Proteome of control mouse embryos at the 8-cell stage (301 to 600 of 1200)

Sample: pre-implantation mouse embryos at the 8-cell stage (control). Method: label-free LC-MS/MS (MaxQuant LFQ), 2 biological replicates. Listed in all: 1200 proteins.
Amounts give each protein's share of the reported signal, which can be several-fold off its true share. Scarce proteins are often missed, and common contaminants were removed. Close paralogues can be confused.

COP9 signalosome complex subunit 6 (Cops6): 170 ppm; Ubiquitin-conjugating enzyme E2 N (Ube2n): 170 ppm; COP9 signalosome complex subunit 5 (Cops5): 170 ppm; COP9 signalosome complex subunit 2 (Cops2): 170 ppm; Puromycin-sensitive aminopeptidase (Npepps): 170 ppm; Ras-related protein Rab-3D (Rab3d): 170 ppm; Histone H2A type 1-F (Hist1h2af/H2ac12/H2aj/…): 160 ppm; Autophagy protein 5 (Atg5): 160 ppm; F-actin-capping protein subunit alpha-1 (Capza1): 160 ppm; ATP-dependent RNA helicase DDX3X (Ddx3x/D1Pas1): 160 ppm.
Tubulin-specific chaperone A (Tbca): 160 ppm; Ubiquitin carboxyl-terminal hydrolase isozyme L3 (Uchl3/Uchl4): 160 ppm; Na(+)/H(+) exchange regulatory cofactor NHE-RF3 (Pdzk1): 160 ppm; Dihydropteridine reductase (Qdpr): 160 ppm; Vesicle-associated membrane protein-associated protein A (Vapa): 160 ppm; Plexin-B2 (Plxnb2): 160 ppm, found in 1 of 2; NEDD8-conjugating enzyme Ubc12 (Ube2m): 160 ppm; 26S proteasome regulatory subunit 7 (Psmc2): 160 ppm; Transportin-1 (Tnpo1): 160 ppm; Glycine cleavage system H protein, mitochondrial (Gcsh): 160 ppm, found in 1 of 2.
Tripartite motif-containing protein 43A (Trim43a): 160 ppm; Glomulin (Glmn): 160 ppm; Pantothenate kinase 2, mitochondrial (Pank2): 160 ppm; Proteasome subunit alpha type-6 (Psma6): 160 ppm; Large ribosomal subunit protein uL10 (Rplp0): 160 ppm; Low molecular weight phosphotyrosine protein phosphatase (Acp1): 160 ppm; Coatomer subunit gamma-1 (Copg1): 160 ppm; Transcription intermediary factor 1-beta (Trim28): 160 ppm; Intersectin-2 (Itsn2): 150 ppm; ADP/ATP translocase 4 (Slc25a31): 150 ppm.
Eukaryotic translation initiation factor 5A-1 (Eif5a/Eif5a2): 150 ppm; Cytoskeleton-associated protein 5 (Ckap5): 150 ppm; E3 ubiquitin-protein ligase UBR4 (Ubr4): 150 ppm; Enhancer of mRNA-decapping protein 4 (Edc4): 150 ppm; Mitochondrial Rho GTPase 1 (Rhot1): 150 ppm; Choline dehydrogenase, mitochondrial (Chdh): 150 ppm; Small ribosomal subunit protein uS3 (Rps3): 150 ppm; Exportin-7 (Xpo7): 150 ppm; Synaptic vesicle membrane protein VAT-1 homolog (Vat1): 150 ppm; Protein Hook homolog 1 (Hook1): 140 ppm.
Inorganic pyrophosphatase (Ppa1): 140 ppm; NAD-dependent malic enzyme, mitochondrial (Me2): 140 ppm; Peptidyl-prolyl cis-trans isomerase B (Ppib): 140 ppm; Exopolyphosphatase PRUNE1 (Prune1): 140 ppm; Ras-related protein Rab-21 (Rab21): 140 ppm; Elongation factor Tu, mitochondrial (Tufm): 140 ppm; Fructose-1,6-bisphosphatase 1 (Fbp1): 140 ppm; Importin-7 (Ipo7): 140 ppm; Dolichyl-diphosphooligosaccharide--protein glycosyltransferase subunit 1 (Rpn1): 140 ppm; Isocitrate dehydrogenase [NADP] cytoplasmic (Idh1): 140 ppm.
ATP synthase F(1) complex subunit gamma, mitochondrial (Atp5f1c): 140 ppm; Phosphoglucomutase-1 (Pgm1): 140 ppm; E3 ubiquitin-protein ligase RBX1 (Rbx1): 140 ppm; Carbonyl reductase [NADPH] 1 (Cbr1): 130 ppm; Actin-related protein 2/3 complex subunit 4 (Arpc4): 130 ppm; Tubulin beta-3 chain (Tubb3): 130 ppm; 6-phosphogluconate dehydrogenase, decarboxylating (Pgd): 130 ppm; Isoleucine--tRNA ligase, cytoplasmic (Iars1): 130 ppm; 26S proteasome non-ATPase regulatory subunit 11 (Psmd11): 130 ppm; Histone H2B type 1-F/J/L (H2bc7/Hist1h2bp/H2bc3/…): 130 ppm.
Non-selective voltage-gated ion channel VDAC1 (Vdac1): 130 ppm; Pyruvate dehydrogenase E1 component subunit beta, mitochondrial (Pdhb): 130 ppm; Spermidine synthase (Srm): 130 ppm; Glyoxylate reductase/hydroxypyruvate reductase (Grhpr): 130 ppm; Serine--tRNA ligase, cytoplasmic (Sars1): 130 ppm; Lysosome-associated membrane glycoprotein 1 (Lamp1): 130 ppm; Methionine adenosyltransferase 2 subunit beta (Mat2b): 130 ppm; Histidine--tRNA ligase, cytoplasmic (Hars1): 130 ppm; Eukaryotic translation initiation factor 2 subunit 1 (Eif2s1): 130 ppm; Succinate dehydrogenase [ubiquinone] flavoprotein subunit, mitochondrial (Sdha): 130 ppm.
Pyruvate dehydrogenase E1 component subunit alpha, somatic form, mitochondrial (Pdha1): 120 ppm; Serine/threonine-protein phosphatase PP1-alpha catalytic subunit (Ppp1ca): 120 ppm; Aconitate hydratase, mitochondrial (Aco2): 120 ppm; ADP-ribosylation factor-like protein 8B (Arl8b): 120 ppm; COP9 signalosome complex subunit 8 (Cops8): 120 ppm; Vacuolar protein sorting-associated protein 35 (Vps35): 120 ppm; Glutathione S-transferase 3, mitochondrial (Mgst3): 120 ppm; Protein transport protein Sec31A (Sec31a): 120 ppm; Glycogen [starch] synthase, muscle (Gys1): 120 ppm; Proteasome subunit alpha type-7 (Psma7): 120 ppm.
Protein FAM151A (Fam151a): 120 ppm; CDGSH iron-sulfur domain-containing protein 1 (Cisd1): 120 ppm; Calcium-regulated heat stable protein 1 (Carhsp1): 120 ppm; Sodium/potassium-transporting ATPase subunit alpha-1 (Atp1a1): 120 ppm; Pyridoxal kinase (Pdxk): 120 ppm; FACT complex subunit SPT16 (Supt16h): 120 ppm; NACHT, LRR and PYD domains-containing protein 4E (Nlrp4e): 120 ppm; Small ribosomal subunit protein uS9 (Rps16): 110 ppm; Activated RNA polymerase II transcriptional coactivator p15 (Sub1): 110 ppm; Adenylyl cyclase-associated protein 1 (Cap1): 110 ppm.
RuvB-like 1 (Ruvbl1): 110 ppm; NEDD8 ultimate buster 1 (Nub1): 110 ppm; Rab3 GTPase-activating protein catalytic subunit (Rab3gap1): 110 ppm; S-adenosylmethionine synthase isoform type-2 (Mat2a): 110 ppm; Actin-related protein 3 (Actr3): 110 ppm; Glutamine--tRNA ligase (Qars1): 110 ppm; Ubiquitin carboxyl-terminal hydrolase 15 (Usp15): 110 ppm; Heterogeneous nuclear ribonucleoproteins A2/B1 (Hnrnpa2b1): 110 ppm; N-alpha-acetyltransferase 50 (Naa50): 110 ppm; Tubulin--tyrosine ligase-like protein 12 (Ttll12): 110 ppm.
Prefoldin subunit 1 (Pfdn1): 110 ppm; Thioredoxin domain-containing protein 5 (Txndc5): 110 ppm; WD repeat-containing protein 82 (Wdr82): 110 ppm; Glutathione S-transferase P 1 (Gstp1): 110 ppm; Cullin-3 (Cul3): 110 ppm; Adenylate kinase 2, mitochondrial (Ak2): 110 ppm; Protein diaphanous homolog 1 (Diaph1): 110 ppm; Glucose 1,6-bisphosphate synthase (Pgm2l1): 110 ppm; Glycerol kinase (Gk): 110 ppm; Importin-8 (Ipo8): 110 ppm.
Dynamin-like GTPase OPA1, mitochondrial (Opa1): 110 ppm; Eukaryotic translation initiation factor 4E type 3 (Eif4e3): 100 ppm; Protein CDV3 (Cdv3): 100 ppm; MICOS complex subunit Mic26 (Apoo): 100 ppm; Nucleophosmin (Npm1): 100 ppm; Alcohol dehydrogenase class-3 (Adh5): 100 ppm; Desmoplakin (Dsp): 100 ppm, found in 1 of 2; Dolichyl-diphosphooligosaccharide--protein glycosyltransferase 48 kDa subunit (Ddost): 100 ppm; Proteasome subunit beta type-6 (Psmb6): 100 ppm; Bifunctional purine biosynthesis protein ATIC (Atic): 100 ppm.
Heterogeneous nuclear ribonucleoprotein A1 (Hnrnpa1): 100 ppm; Glutathione S-transferase theta-2 (Gstt2): 100 ppm; Proteasome subunit alpha type-3 (Psma3): 100 ppm; Heterogeneous nuclear ribonucleoprotein K (Hnrnpk): 100 ppm; WD repeat-containing protein 5 (Wdr5): 99 ppm; Protein DDI1 homolog 2 (Ddi2): 99 ppm; D-3-phosphoglycerate dehydrogenase (Phgdh): 99 ppm; Solute carrier family 25 member 3 (Slc25a3): 99 ppm; Transmembrane emp24 domain-containing protein 9 (Tmed9): 99 ppm; Importin-9 (Ipo9): 99 ppm.
Nucleosome assembly protein 1-like 1 (Nap1l1): 99 ppm; Proteasome subunit beta type-5 (Psmb5): 98 ppm; D-dopachrome decarboxylase (Ddt): 98 ppm; Transmembrane emp24 domain-containing protein 10 (Tmed10): 97 ppm; Actin-related protein 2 (Actr2): 97 ppm; Vesicle-trafficking protein SEC22b (Sec22b): 97 ppm; Vesicle-associated membrane protein 3 (Vamp3/Vamp2): 97 ppm; Ras-related protein Rab-5A (Rab5a): 97 ppm; Thioredoxin-dependent peroxide reductase, mitochondrial (Prdx3): 96 ppm; SUMO-activating enzyme subunit 2 (Uba2): 96 ppm.
Alanine--tRNA ligase, cytoplasmic (Aars1): 95 ppm; Calmodulin-3 (Calm3/Calm2/Calm1/…): 95 ppm; Ras-related C3 botulinum toxin substrate 1 (Rac1/Rac2): 95 ppm; Histone-binding protein RBBP7 (Rbbp7): 95 ppm; ATP-dependent 6-phosphofructokinase, liver type (Pfkl): 94 ppm; Atlastin-1 (Atl1): 94 ppm; Mitochondrial import inner membrane translocase subunit TIM44 (Timm44): 93 ppm; Probable ATP-dependent RNA helicase DDX5 (Ddx5): 93 ppm; 26S proteasome non-ATPase regulatory subunit 3 (Psmd3): 93 ppm; Glutamate dehydrogenase 1, mitochondrial (Glud1): 91 ppm.
Lysine--tRNA ligase (Kars1): 91 ppm; Delta-aminolevulinic acid dehydratase (Alad): 91 ppm; Striatin (Strn): 91 ppm; E3 ubiquitin-protein ligase ARIH1 (Arih1): 91 ppm; Sepiapterin reductase (Spr): 90 ppm; 14 kDa phosphohistidine phosphatase (Phpt1): 90 ppm; SH3 domain-binding glutamic acid-rich-like protein 3 (Sh3bgrl3): 90 ppm; Peptidyl-prolyl cis-trans isomerase FKBP1A (Fkbp1a): 89 ppm; Hypoxia up-regulated protein 1 (Hyou1): 89 ppm; Glycerol-3-phosphate dehydrogenase 1-like protein (Gpd1l): 89 ppm.
Acyl-coenzyme A thioesterase 8 (Acot8): 88 ppm; Glucosamine-6-phosphate deaminase 2 (Gnpda2): 87 ppm; Serine/threonine-protein phosphatase 5 (Ppp5c): 87 ppm; V-type proton ATPase subunit G 1 (Atp6v1g1): 87 ppm; Tubulin-specific chaperone D (Tbcd): 87 ppm; MICOS complex subunit Mic19 (Chchd3): 87 ppm; Transferrin receptor protein 1 (Tfrc): 86 ppm; Probable E3 ubiquitin-protein ligase DTX2 (Dtx2): 85 ppm; Phosphoglycerate mutase 1 (Pgam1): 85 ppm; Thioredoxin-like protein 1 (Txnl1): 85 ppm.
Ras-related protein Rab-1A (Rab1a): 84 ppm; Eukaryotic initiation factor 4A-III (Eif4a3): 84 ppm; Actin-related protein 2/3 complex subunit 1B (Arpc1b): 84 ppm; Large ribosomal subunit protein uL11 (Rpl12): 84 ppm; Tetratricopeptide repeat protein 9C (Ttc9c): 83 ppm; Ran-specific GTPase-activating protein (Ranbp1): 83 ppm; Protein SET (Set): 83 ppm; ATP synthase peripheral stalk subunit OSCP, mitochondrial (Atp5po): 83 ppm; Signal transducer and activator of transcription 3 (Stat3): 83 ppm; 26S proteasome regulatory subunit 4 (Psmc1): 83 ppm.
Heterogeneous nuclear ribonucleoprotein A/B (Hnrnpab): 82 ppm; Small ribosomal subunit protein uS10 (Rps20): 81 ppm; Neurolysin, mitochondrial (Nln): 81 ppm; Adenosine 5'-monophosphoramidase HINT1 (Hint1): 81 ppm, found in 1 of 2; Profilin-2 (Pfn2): 80 ppm; CWF19-like protein 2 (Cwf19l2): 80 ppm, found in 1 of 2; Probable ATP-dependent RNA helicase DDX6 (Ddx6): 80 ppm; Glutamine synthetase (Glul): 80 ppm; Asparagine--tRNA ligase, cytoplasmic (Nars1): 80 ppm; Calcium/calmodulin-dependent protein kinase type II subunit gamma (Camk2g): 79 ppm.
Alpha-actinin-1 (Actn1): 79 ppm; ADP-ribosylhydrolase ARH1 (Adprh): 79 ppm; V-type proton ATPase subunit d 1 (Atp6v0d1): 79 ppm; Nucleoside diphosphate kinase B (Nme2): 79 ppm; Eukaryotic translation initiation factor 3 subunit C (Eif3c): 78 ppm; 3-hydroxyacyl-CoA dehydrogenase type-2 (Hsd17b10): 78 ppm; Ubiquitin carboxyl-terminal hydrolase 14 (Usp14): 78 ppm; Macrophage migration inhibitory factor (Mif): 78 ppm; Heterogeneous nuclear ribonucleoprotein U (Hnrnpu): 78 ppm; Eukaryotic translation initiation factor 3 subunit L (Eif3l): 78 ppm.
Glutaredoxin-related protein 5, mitochondrial (Glrx5): 78 ppm; Glutaredoxin-3 (Glrx3): 78 ppm; Proteasome subunit beta type-1 (Psmb1): 78 ppm; Regulator of microtubule dynamics protein 3 (Rmdn3): 77 ppm; Glutathione reductase, mitochondrial (Gsr): 77 ppm; NADH-cytochrome b5 reductase 3 (Cyb5r3): 77 ppm; Protein phosphatase 1 regulatory subunit 7 (Ppp1r7): 76 ppm; Junction plakoglobin (Jup): 75 ppm, found in 1 of 2; Vesicle-associated membrane protein 7 (Vamp7): 74 ppm; Fructose-2,6-bisphosphatase TIGAR (Tigar): 74 ppm.
Enoyl-CoA hydratase, mitochondrial (Echs1): 74 ppm; Ubiquitin carboxyl-terminal hydrolase 7 (Usp7): 73 ppm; Small ribosomal subunit protein uS11 (Rps14): 72 ppm; Ras-related protein Rab-4A (Rab4a): 72 ppm; Methylmalonate-semialdehyde/malonate-semialdehyde dehydrogenase [acylating], mitochondrial (Aldh6a1): 72 ppm; Syntaxin-12 (Stx12): 72 ppm; Stomatin-like protein 2, mitochondrial (Stoml2): 72 ppm; Acidic leucine-rich nuclear phosphoprotein 32 family member B (Anp32b): 72 ppm; Actin-related protein 2/3 complex subunit 2 (Arpc2): 72 ppm; Afadin (Afdn): 71 ppm.
Ras-related GTP-binding protein C (Rragc/Rragd): 71 ppm; MICOS complex subunit Mic25 (Chchd6): 71 ppm; Clathrin light chain B (Cltb): 71 ppm; RuvB-like 2 (Ruvbl2): 70 ppm; Immunoglobulin-binding protein 1 (Igbp1): 70 ppm; Tether containing UBX domain for GLUT4 (Aspscr1): 70 ppm; Microtubule-associated protein RP/EB family member 2 (Mapre2): 69 ppm; Phosphatidylinositol 3-kinase regulatory subunit alpha (Pik3r1): 69 ppm; Prefoldin subunit 2 (Pfdn2): 69 ppm; Elongation factor 1-beta (Eef1b): 68 ppm.
Unconventional myosin-Vb (Myo5b): 68 ppm; Heterogeneous nuclear ribonucleoproteins C1/C2 (Hnrnpc): 68 ppm; Platelet-activating factor acetylhydrolase IB subunit alpha1 (Pafah1b3): 67 ppm; Serine/threonine-protein phosphatase 2A catalytic subunit alpha isoform (Ppp2ca): 67 ppm; Myosin regulatory light chain 12B (Myl12b/Myl9): 67 ppm; Kinectin (Ktn1): 67 ppm; Vacuolar protein sorting-associated protein 26A (Vps26a): 66 ppm; Transaldolase (Taldo1): 66 ppm; Trifunctional enzyme subunit beta, mitochondrial (Hadhb): 66 ppm; Large ribosomal subunit protein uL5 (Rpl11): 66 ppm.
Calcium-transporting ATPase type 2C member 1 (Atp2c1): 66 ppm; Glutamine--fructose-6-phosphate aminotransferase [isomerizing] 1 (Gfpt1): 66 ppm; Glycerol-3-phosphate phosphatase (Pgp): 66 ppm; Ubiquilin-1 (Ubqln1): 65 ppm; Neutral cholesterol ester hydrolase 1 (Nceh1): 65 ppm; Myotrophin (Mtpn): 65 ppm; Hypoxanthine-guanine phosphoribosyltransferase (Hprt1): 65 ppm; Vinculin (Vcl): 64 ppm; Guanine nucleotide-binding protein G(i) subunit alpha-2 (Gnai2/Gnai1): 64 ppm; Large ribosomal subunit protein eL30 (Rpl30): 63 ppm.
Sec1 family domain-containing protein 1 (Scfd1): 63 ppm; ATP-dependent RNA helicase DDX1 (Ddx1): 62 ppm; Kinesin-like protein KIF23 (Kif23): 62 ppm; Glutathione S-transferase LANCL1 (Lancl1): 62 ppm; Serine protease HTRA2, mitochondrial (Htra2): 62 ppm; Coatomer subunit zeta-1 (Copz1): 62 ppm; Eukaryotic elongation factor 2 kinase (Eef2k): 62 ppm; Sorting nexin-12 (Snx12): 62 ppm; 26S proteasome regulatory subunit 10B (Psmc6): 61 ppm; Cytochrome c oxidase subunit 2 (Mtco2): 61 ppm.
Neutral ceramidase (Asah2): 60 ppm, found in 1 of 2; Eukaryotic translation initiation factor 5 (Eif5): 60 ppm; Bifunctional phosphoribosylaminoimidazole carboxylase/phosphoribosylaminoimidazole succinocarboxamide synthetase (Paics): 60 ppm; Nardilysin (Nrdc): 60 ppm; Rap1 GTPase-GDP dissociation stimulator 1 (Rap1gds1): 60 ppm; Sorting and assembly machinery component 50 homolog (Samm50): 60 ppm; Pyrroline-5-carboxylate reductase 3 (Pycr3): 60 ppm; Developmental pluripotency-associated protein 5A (Dppa5a/Dppa5b): 60 ppm; Eukaryotic translation initiation factor 4 gamma 1 (Eif4g1): 59 ppm; Electron transfer flavoprotein subunit beta (Etfb): 59 ppm.
Proteasome subunit alpha type-4 (Psma4): 59 ppm; Peptidyl-prolyl cis-trans isomerase FKBP2 (Fkbp2): 59 ppm; Acyl-CoA-binding protein (Dbi): 59 ppm, found in 1 of 2; SERPINE1 mRNA-binding protein 1 (Serbp1): 58 ppm; Dolichyl-diphosphooligosaccharide--protein glycosyltransferase subunit 2 (Rpn2): 58 ppm; Large ribosomal subunit protein eL22 (Rpl22): 57 ppm, found in 1 of 2; Pyridoxal-dependent decarboxylase domain-containing protein 1 (Pdxdc1): 57 ppm; Clathrin light chain A (Clta): 57 ppm; Electron transfer flavoprotein subunit alpha, mitochondrial (Etfa): 57 ppm; V-type proton ATPase subunit E 1 (Atp6v1e1): 57 ppm.
Monofunctional C1-tetrahydrofolate synthase, mitochondrial (Mthfd1l): 56 ppm; Cyclin-dependent kinase 5 (Cdk5): 55 ppm; Microtubule-associated protein RP/EB family member 1 (Mapre1): 55 ppm; DnaJ homolog subfamily B member 4 (Dnajb4): 55 ppm; F-actin-capping protein subunit beta (Capzb): 54 ppm; ATPase GET3 (Get3): 54 ppm; Mitochondrial proton/calcium exchanger protein (Letm1): 54 ppm; Heterogeneous nuclear ribonucleoprotein D0 (Hnrnpd): 54 ppm; UBX domain-containing protein 1 (Ubxn1): 54 ppm; Eukaryotic translation initiation factor 1A, X-chromosomal (Eif1ax/Eif1a): 54 ppm.
Protein VAC14 homolog (Vac14): 54 ppm; Cysteine dioxygenase type 1 (Cdo1): 53 ppm; EH domain-containing protein 4 (Ehd4): 53 ppm; Heat shock 70 kDa protein 1A (Hspa1a/Hspa1b): 53 ppm; Tumor protein D52 (Tpd52): 53 ppm; Solute carrier family 12 member 9 (Slc12a9): 53 ppm; Vacuolar ATPase assembly protein VMA22 (Vma22): 53 ppm; Eukaryotic translation initiation factor 3 subunit B (Eif3b): 53 ppm; Peroxisomal membrane protein PEX14 (Pex14): 53 ppm; Citramalyl-CoA lyase, mitochondrial (Clybl): 52 ppm.